== rlmCD 23S rRNA (uracil-C(5))-methyltransferase RlmCD, Bacillus subtilis ==

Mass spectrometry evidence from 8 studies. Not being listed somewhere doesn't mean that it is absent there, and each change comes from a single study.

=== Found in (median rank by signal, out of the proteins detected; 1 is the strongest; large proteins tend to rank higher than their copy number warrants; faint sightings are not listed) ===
cultured cells | rank 820 of 1700 (6 studies, 690 to 1100)
spores | rank 840 of 1300 (1 study)
pellicle biofilm | rank 1400 of 2500 (1 study)

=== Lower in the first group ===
Bacillus subtilis PY79 wild-type cells | 3% ethanol (60 min) vs untreated | 1.7x (n=3)
Bacillus subtilis PY79 cells with clean deletion of rsbRA-rsbS and all other stressosome components | 3% ethanol (60 min) vs untreated, in stressosome deletion strain | 1.6x (n=3)
Bacillus subtilis 168 cells grown in LB | transition phase vs late exponential phase, wild type | 2.3x (n=4)
Bacillus subtilis 168 cells grown in LB | transition phase vs late exponential phase, (p)ppGpp0 mutant | 1.7x (n=4)
pellicle biofilm of Bacillus subtilis NCIB 3610 | 20 h vs 8 h of biofilm growth | 11x (n=3)
pellicle biofilm of Bacillus subtilis NCIB 3610 | 32 h vs 8 h of biofilm growth | 7.2x (n=3)